== I79_017147 Large ribosomal subunit protein eL14, Cricetulus griseus ==

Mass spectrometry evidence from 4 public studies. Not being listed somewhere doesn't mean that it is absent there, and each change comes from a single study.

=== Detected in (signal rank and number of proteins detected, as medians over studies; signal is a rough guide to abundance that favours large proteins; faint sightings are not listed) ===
- CHO-K1 cells — #210 of 5000 (2 studies, 73 to 340)
- CHO cells — #190 of 1100 (1 study)
- CHO-K1GS cells — #1500 of 4700 (1 study)

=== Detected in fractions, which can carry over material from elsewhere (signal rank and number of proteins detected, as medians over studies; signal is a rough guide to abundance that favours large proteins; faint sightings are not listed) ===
- CHO cells, subcellular fractions pooled — #230 of 4600 (1 study)